Arabidopsis thaliana GPX8 – Probable glutathione peroxidase 8

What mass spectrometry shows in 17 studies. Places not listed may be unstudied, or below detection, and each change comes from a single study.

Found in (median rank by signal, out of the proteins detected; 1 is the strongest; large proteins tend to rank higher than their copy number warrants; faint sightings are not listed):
- embryo | no. 370 of 1900 (1 study)
- whole plant | no. 1500 of 7700 (2 studies, 1300 to 1700)
- seedling | no. 2000 of 5400 (8 studies, middle half 1400 to 3000)
- root | no. 2100 of 6200 (2 studies, 1600 to 2600)
- leaf | no. 1800 of 4300 (1 study)
- leaf epidermis (Arabidopsis thaliana with Fusarium graminearum) | no. 2300 of 3600 (1 study)
- shoot | no. 3200 of 5200 (2 studies, 3100 to 3300)

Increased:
- leaves of 28-day-old Arabidopsis thaliana plants; pNHP1 line vs wild type: 2.2x (n=3)
- leaves of 28-day-old Arabidopsis thaliana plants; pNHP2 line vs wild type: 2x (n=3)
- Arabidopsis thaliana Col-0 plants; nitrogen starvation vs control with nitrogen: 2.1x (n=4)
- Arabidopsis thaliana plants; carbon starvation vs control with carbon, in atg5 knockout: 1.6x (n=4)
- Arabidopsis thaliana plants; nitrogen starvation vs control with nitrogen, in atg5 knockout: 2x (n=4)
- Arabidopsis thaliana plants; carbon starvation vs control with carbon, in atg7 knockout: 1.6x (n=4)
- Arabidopsis thaliana plants; carbon starvation vs control with carbon, in atg8 nine-gene mutant: 1.5x (n=4)

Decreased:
- seedlings of Arabidopsis thaliana Col-0; gun1-101 clpc1 double mutant (20 days) vs wild type (11 days): 3.7x (n=3)
- whole seedlings of Arabidopsis thaliana Col-0 grown 3 days in the dark; 24 h white light vs 0 h (etiolated): 1.7x (n=3)
- whole seedlings of Arabidopsis thaliana Col-0 grown 3 days in the dark; 48 h white light vs 0 h (etiolated): 1.7x (n=3)
- whole seedlings of Arabidopsis thaliana Col-0 grown 3 days in the dark; 72 h white light vs 0 h (etiolated): 2.2x (n=3)
- whole seedlings of Arabidopsis thaliana Col-0 grown 3 days in the dark; 96 h white light vs 0 h (etiolated): 1.8x (n=3)